# Bacteroides thetaiotaomicron BT_4263 – Glyceraldehyde-3-phosphate dehydrogenase

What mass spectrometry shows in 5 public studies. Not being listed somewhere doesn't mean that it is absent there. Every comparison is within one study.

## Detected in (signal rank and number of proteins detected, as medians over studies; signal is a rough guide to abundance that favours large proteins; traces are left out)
* cultured cells | rank 1 of 1900 (4 studies, 1 to 2)
* cultured cells (Bacteroides thetaiotaomicron with Agathobacter rectalis) | rank 3 of 2000 (1 study)

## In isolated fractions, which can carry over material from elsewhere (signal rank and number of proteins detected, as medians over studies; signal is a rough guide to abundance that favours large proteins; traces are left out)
* cultured cells, membranes | rank 48 of 3200 (1 study)